Old versus young kidney metabolites in male C57BL/6J mice

Kidneys were compared between old male C57BL/6J mice (about 18 months) and young ones (about 3 months). Both groups received an intraperitoneal injection of PBS 3 hours before tissue collection. Metabolites were measured by targeted LC-MS/MS in negative ion mode.

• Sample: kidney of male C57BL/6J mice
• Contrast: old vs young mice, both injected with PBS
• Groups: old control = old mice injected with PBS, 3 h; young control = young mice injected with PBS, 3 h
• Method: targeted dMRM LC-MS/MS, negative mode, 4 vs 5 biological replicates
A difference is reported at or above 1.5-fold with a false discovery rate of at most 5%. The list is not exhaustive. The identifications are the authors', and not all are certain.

Of 101 compounds compared, 2 were higher and 5 lower in “old control” than in “young control”.

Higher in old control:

| molecule | fold change | replicates agreeing |
| --- | --- | --- |
| 2-Phosphoglyceric acid | 2.9x | 4/4 |
| Glyceric acid | 2.1x | 4/4 |

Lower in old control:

| compound | fold change | replicates agreeing |
| --- | --- | --- |
| UMP | 2.8x | 4/4 |
| UDP-N-acetylglucosamine | 2.7x | 4/4 |
| trans-4-Hydroxyproline | 2.5x | 4/4 |
| Adenine | 2.2x | 4/4 |
| dGMP | 1.5x | 4/4 |

trans-4-Hydroxyproline, which comes mainly from collagen turnover, is lower in old kidneys. The nucleotide UMP and the glycosylation donor UDP-N-acetylglucosamine are also lower. Glyceric acid and 2-phosphoglyceric acid are higher.